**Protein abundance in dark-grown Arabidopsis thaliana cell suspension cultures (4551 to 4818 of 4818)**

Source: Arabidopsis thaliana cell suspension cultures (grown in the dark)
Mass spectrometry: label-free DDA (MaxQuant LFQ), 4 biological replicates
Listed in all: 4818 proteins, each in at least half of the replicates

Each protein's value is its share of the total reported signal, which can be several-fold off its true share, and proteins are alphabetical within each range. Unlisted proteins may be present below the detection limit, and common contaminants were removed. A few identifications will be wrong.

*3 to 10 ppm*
Gene or accession,Protein name
ABCB28,ABC transporter B family member 28
ADT3/ADT6,"Arogenate dehydratase 3, chloroplastic"
AHL1,AT-hook motif nuclear-localized protein 1
APR2,"5'-adenylylsulfate reductase 2, chloroplastic"
ASHR1,Histone-lysine N-methyltransferase ASHR1
ASK18,SKP1-like protein 18
At1g03140,splicing factor Prp18 family protein
AT1G27430,GYF domain-containing protein
At1g27530,Ubiquitin-fold modifier-conjugating enzyme 1
AT1G48970,NagB/RpiA/CoA transferase-like superfamily protein
At1g56080,interactor of constitutive active ROPs protein
AT1G56660,MAEBL domain protein
AT1G63830,PLAC8 family protein
At1g68070,Zinc finger%2C C3HC4 type (RING finger) family protein
AT2G17930.1,Phosphatidylinositol 3- and 4-kinase family protein with FAT domain-containing protein
At2g25800,elongation factor Ts (DUF810)
At2g42650,Ribosomal protein L1p/L10e family
At2g47020,"Peptide chain release factor 1, mitochondrial"
AT3G04500,RNA-binding (RRM/RBD/RNP motifs) family protein
AT3G12480.1,nuclear factor Y%2C subunit C11
AT3G48470,embryo defective 2423
AT3G52660.3,RNA-binding (RRM/RBD/RNP motifs) family protein
AT3G60810,DUF1499 family protein
AT3G61690,nucleotidyltransferase
At4g16580,Probable protein phosphatase 2C 55
AT4G23730,Galactose mutarotase-like superfamily protein
AT4G30310,FGGY family of carbohydrate kinase
At4g32680,transmembrane protein
At5g25080,Sas10/Utp3/C1D family
At5g39900,"Translation factor GUF1 homolog, mitochondrial"
At5g47840,"Adenylate kinase 2, chloroplastic"
AT5G52370,28S ribosomal S34 protein
AT5G53440.2,LOW protein: zinc finger CCCH domain protein
At5g63260,Zinc finger CCCH domain-containing protein 67
CCR4-2,Carbon catabolite repressor protein 4 homolog 2
CEL1,Endoglucanase 8
FCLY,Farnesylcysteine lyase
FGT1,Protein FORGETTER 1
FLS2,LRR receptor-like serine/threonine-protein kinase FLS2
FTB,Protein farnesyltransferase subunit beta
GATC,"Glutamyl-tRNA(Gln) amidotransferase subunit C, chloroplastic/mitochondrial"
HCF244,"Protein HIGH CHLOROPHYLL FLUORESCENCE PHENOTYPE 244, chloroplastic"
IF3-2/IF3-4,"Translation initiation factor IF3-2, chloroplastic"
KIN7K,"Kinesin-like protein KIN-7K, chloroplastic"
LEA14,Probable desiccation-related protein LEA14
LIG4,DNA ligase 4
LWD1,WD repeat-containing protein LWD1
LYM3,LysM domain-containing GPI-anchored protein 3
MMS19,MMS19 nucleotide excision repair protein homolog
NERD,Zinc finger CCCH domain-containing protein 19
NPSN13/NPSN12,Novel plant SNARE 13
NUF2,Kinetochore protein NUF2 homolog
PDF1B,"Peptide deformylase 1B, chloroplastic/mitochondrial"
PDK,"[Pyruvate dehydrogenase (acetyl-transferring)] kinase, mitochondrial"
PMP22,Peroxisomal membrane protein PMP22
REIL2,Cytoplasmic 60S subunit biogenesis factor REI1 homolog 2
RRP41,Exosome complex component RRP41 homolog
RUS2,"Protein root UVB sensitive 2, chloroplastic"
SAC1,Phosphatidylinositol-3-phosphatase SAC1
SDN3,Small RNA degrading nuclease 3
SEH1,Protein SEH1
SMU2,Suppressor of mec-8 and unc-52 protein homolog 2
SQS1,Squalene synthase 1
SZE1,Serine/threonine-protein kinase SZE1
TKPR2,Tetraketide alpha-pyrone reductase 2
TRAF1B,TNF receptor-associated factor homolog 1b
UGT89C1,Flavonol 7-O-rhamnosyltransferase
VIP4,Protein LEO1 homolog
VPS20.1,Vacuolar protein sorting-associated protein 20 homolog 1
VTE6,"Protein VTE6, chloroplastic"
WAP,WPP domain-associated protein
XERO2,Dehydrin Xero 2

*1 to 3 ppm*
Id,Description
3BETAHSD/D3,3beta-hydroxysteroid-dehydrogenase/decarboxylase isoform 3
AAE1,Butanoate--CoA ligase AAE1
AAO1,Indole-3-acetaldehyde oxidase
ABCA10,ABC transporter A family member 10
ABCC1,ABC transporter C family member 1
ALG9,"Alpha-1,2-mannosyltransferase ALG9"
AO,"L-aspartate oxidase, chloroplastic"
APL3,"Glucose-1-phosphate adenylyltransferase large subunit 3, chloroplastic"
APP2,Aminopeptidase P2
APUM12,Pumilio homolog 12
ASF1A,Probable histone chaperone ASF1A
AT1G03920,AGC (cAMP-dependent%2C cGMP-dependent and protein kinase C) kinase family protein
At1g04990,Zinc finger CCCH domain-containing protein 3
At1g09290,Uncharacterized protein At1g09290
AT1G15820.1,light harvesting complex photosystem II subunit 6
AT1G17210.1,IAP-like protein 1
AT1G19740.1,ATP-dependent protease La (LON) domain protein
At1g21660,Chaperone DnaJ-domain superfamily protein
At1g28540,transmembrane protein
AT1G31870.2,pre-mRNA-splicing factor of RES complex protein
At1g36990,C-jun-amino-terminal kinase-interacting protein
At1g47380,Probable protein phosphatase 2C 12
At1g51580,RNA-binding KH domain-containing protein
At1g63010,SPX domain-containing membrane protein At1g63010
At1g65560,Zinc-binding dehydrogenase family protein
At1g66250,"Glucan endo-1,3-beta-glucosidase 2"
At1g67690,Probable thimet oligopeptidase
At1g69680,ran guanine nucleotide release factor%2C putative (Mog1/PsbP/DUF1795-like photosystem II reaction center PsbP family protein)
AT1G73840.1,hydroxyproline-rich glycoprotein family protein
AT1G74240,Mitochondrial substrate carrier family protein
AT1G79070.2,SNARE-associated protein-like protein
AT2G01710.1,Chaperone DnaJ-domain superfamily protein
At2g15760,calmodulin-binding protein (DUF1645)
At2g16250,Probable LRR receptor-like serine/threonine-protein kinase At2g16250
At2g31350,"Hydroxyacylglutathione hydrolase 2, mitochondrial"
At2g35800,mitochondrial substrate carrier family protein
AT2G36480,pre-mRNA cleavage complex 2 Pcf11-like protein
At2g42770,Peroxisomal membrane 22 kDa (Mpv17/PMP22) family protein
AT2G44580,zinc ion binding protein
At2g47060,Probable receptor-like protein kinase At2g47060
At3g03305,Putative metallophosphoesterase At3g03305
At3g05190,Branched-chain-amino-acid aminotransferase-like protein 1
AT3G05760,C2H2 and C2HC zinc fingers superfamily protein
AT3G08840,D-alanine-D-alanine ligase family
AT3G24100.1,Uncharacterized protein family SERF
At3g25290,Cytochrome b561 and DOMON domain-containing protein At3g25290
At3g25680,SLH domain protein
At3g49140,Uncharacterized protein At3g49140
AT3G51100,altered inheritance of mitochondria protein
AT3G53030.1,ser/arg-rich protein kinase 4
AT3G57320,threonine-tRNA ligase 2
At3g61200,Thioesterase superfamily protein
AT3G61780,embryo defective 1703
At3g62560,Ras-related small GTP-binding family protein
At4g01560,Ribosomal RNA processing Brix domain protein
AT4G12640,RNA recognition motif (RRM)-containing protein
AT4G13400,2-oxoglutarate (2OG) and Fe(II)-dependent oxygenase superfamily protein
At4g25180,RNA polymerase III RPC4
At4g26480/At5g56140,KH domain-containing protein At4g26480
At4g32960,BRISC/BRCA1-A complex protein
AT4G39960.2,Molecular chaperone Hsp40/DnaJ family protein
AT5G01400.2,HEAT repeat-containing protein
At5g03905,"Iron-sulfur assembly protein IscA-like 2, mitochondrial"
AT5G06590,Uncharacterized protein
AT5G10780,ER membrane protein complex subunit-like protein
AT5G14440,Surfeit locus protein 2 (SURF2)
At5g16870,Peptidyl-tRNA hydrolase II (PTH2) family protein
At5g17280,oxidoreductase-like protein%2C amino-terminal protein
AT5G22140,FAD/NAD(P)-binding oxidoreductase family protein
At5g35970,P-loop containing nucleoside triphosphate hydrolases superfamily protein
AT5G41880.1,DNA primase POLA3
AT5G42070.1,hypothetical protein
AT5G43400.1,plant/protein
At5g48680,Sterile alpha motif (SAM) domain-containing protein
AT5G49210,stress response NST1-like protein
AT5G50330,Protein kinase superfamily protein
At5g52380,VASCULAR-RELATED NAC-DOMAIN 6
At5g57040,Lactoylglutathione lyase / glyoxalase I family protein
AT5G57170,Tautomerase/MIF superfamily protein
At5g64380,Inositol monophosphatase family protein
At5g65560,Pentatricopeptide repeat-containing protein At5g65560
ATG4B,Cysteine protease ATG4b
ATJ1,"Chaperone protein dnaJ 1, mitochondrial"
AUR1,Serine/threonine-protein kinase Aurora-1
BPM4,BTB/POZ and MATH domain-containing protein 4
BSH,Chromatin structure-remodeling complex protein BSH
CaMKMT,Calmodulin-lysine N-methyltransferase
CBSDUF1,DUF21 domain-containing protein At4g14240
CBSDUF6,DUF21 domain-containing protein At4g33700
CDKD-2,Cyclin-dependent kinase D-2
CFM3B/CFM3A,"CRM-domain containing factor CFM3B, chloroplastic"
CHLD,"Magnesium-chelatase subunit ChlD, chloroplastic"
CITRX,"Thioredoxin-like protein CITRX, chloroplastic"
CXE16,Probable carboxylesterase 16
CYP74A,"Allene oxide synthase, chloroplastic"
DCL4,Dicer-like protein 4
DIN4,"2-oxoisovalerate dehydrogenase subunit beta 2, mitochondrial"
DTX45,"Protein DETOXIFICATION 45, chloroplastic"
ELD1,Glycosyltransferase-like KOBITO 1
ENDO2,Endonuclease 2
FAO4B,Long-chain-alcohol oxidase FAO4B
FC1,"Ferrochelatase-1, chloroplastic/mitochondrial"
FH10,Formin-like protein 10
FH14,Formin-like protein 14
FOLB1,Dihydroneopterin aldolase 1
FUC1,Alpha-L-fucosidase 1
GCP3,Gamma-tubulin complex component 3
GLYR2,"Glyoxylate/succinic semialdehyde reductase 2, chloroplastic"
GSTU1,Glutathione S-transferase U1
H2B/At3g46030,Histone H2B.6
HEMA1,"Glutamyl-tRNA reductase 1, chloroplastic"
HEN1,Small RNA 2'-O-methyltransferase
HMGB10,High mobility group B protein 10
ICR3,Interactor of constitutive active ROPs 3
IMPA9,Importin subunit alpha-9
JJJ1,DNAJ protein JJJ1 homolog
JMJ27,Lysine-specific demethylase JMJ27
KIN7O,Kinesin-like protein KIN-7O
LHCA3,"Photosystem I chlorophyll a/b-binding protein 3-1, chloroplastic"
LHCB3,"Chlorophyll a-b binding protein 3, chloroplastic"
LPEAT1,Lysophospholipid acyltransferase LPEAT1
LYM1,LysM domain-containing GPI-anchored protein 1
MAG2,RINT1-like protein MAG2
MIND1,"Septum site-determining protein minD homolog, chloroplastic"
MIP2,MAG2-interacting protein 2
MIP3,Sec1 family domain-containing protein MIP3
MSR1,Protein MANNAN SYNTHESIS-RELATED 1
NLP1,Protein NLP1
NPC1,Non-specific phospholipase C1
NTMC2T6.1,C2 domain-containing protein At1g53590
NUP107,Nuclear pore complex protein NUP107
OS9,Protein OS-9 homolog
PAD2,Proteasome subunit alpha type-7-B
PBL16,Probable serine/threonine-protein kinase PBL16
petB,Cytochrome b6
PFK3,ATP-dependent 6-phosphofructokinase 3
PHYE,Phytochrome E
PICBP,Calmodulin binding protein PICBP
PLR3,Probable pinoresinol-lariciresinol reductase 3
PORC,"Protochlorophyllide reductase C, chloroplastic"
PRA1B4,PRA1 family protein B4
PSP,"Phosphoserine phosphatase, chloroplastic"
PTB,Polypyrimidine tract-binding protein homolog 1
PXG4,Probable peroxygenase 4
RABA4C,Ras-related protein RABA4c
RAD52-2,"DNA repair RAD52-like protein 2, chloroplastic"
RCF3,RNA-binding KH domain-containing protein RCF3
rpoB,DNA-directed RNA polymerase subunit beta
RPT5B,26S proteasome regulatory subunit 6A homolog B
RUS1,"Protein root UVB sensitive 1, chloroplastic"
SCY1,"Preprotein translocase subunit SCY1, chloroplastic"
SDH1-2,"Succinate dehydrogenase [ubiquinone] flavoprotein subunit 2, mitochondrial"
SHH2,Protein SAWADEE HOMEODOMAIN HOMOLOG 2
SIS8,Probable serine/threonine-protein kinase SIS8
SMC2-1,Structural maintenance of chromosomes protein 2-1
SNAP33,SNAP25 homologous protein SNAP33
SOG1,SUPPRESSOR OF GAMMA RESPONSE 1
SOT15,Cytosolic sulfotransferase 15
SUB,Protein STRUBBELIG
SWAP1,SUPPRESSOR-OF-WHITE-APRICOT/SURP RNA-binding domain containing protein 1
SWI3D,SWI/SNF complex subunit SWI3D
SYP42,Syntaxin-42
THAL,Protein THALLO
THO1,THO complex subunit 1
THO2,THO complex subunit 2
TOL3,TOM1-like protein 3
TOPP1,Serine/threonine-protein phosphatase PP1 isozyme 1
TRO,Protein TRAUCO
TTM3,Triphosphate tunnel metalloenzyme 3
UBC3,Ubiquitin-conjugating enzyme E2 3
UGT71B1,UDP-glycosyltransferase 71B1
UGT87A1,UDP-glycosyltransferase 87A1
UGT89B1,Flavonol 3-O-glucosyltransferase UGT89B1
UPL1,E3 ubiquitin-protein ligase UPL1
VAR3,"Zinc finger protein VAR3, chloroplastic"
VIR,Protein virilizer homolog
VTE4,"Tocopherol O-methyltransferase, chloroplastic"
WDR5A,COMPASS-like H3K4 histone methylase component WDR5A

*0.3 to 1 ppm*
Gene or accession,Description
ARF8,Auxin response factor 8
At1g31460,vitellogenin-2 protein
AT3G04260.1,plastid transcriptionally active 3
AT4G10360,TRAM%2C LAG1 and CLN8 (TLC) lipid-sensing domain containing protein
At5g44170,S-adenosyl-L-methionine-dependent methyltransferases superfamily protein
CBP60B,Calmodulin-binding protein 60 B
CIPK23,CBL-interacting serine/threonine-protein kinase 23
CLPX3,"CLP protease regulatory subunit CLPX3, mitochondrial"
DAR1,Protein DA1-related 1
DJ1D,Protein DJ-1 homolog D
KIN17,KIN17-like protein
MED16,Mediator of RNA polymerase II transcription subunit 16
MitHPPK/DHPS,"Folate synthesis bifunctional protein, mitochondrial"
PAT1H2,Protein PAT1 homolog 2
PVA13,Vesicle-associated protein 1-3
TPK1/TPK2,Thiamine pyrophosphokinase 1
UGT76E9,UDP-glycosyltransferase 76E9

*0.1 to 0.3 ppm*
Id,Protein name
AT3G15351,P53/DNA damage-regulated protein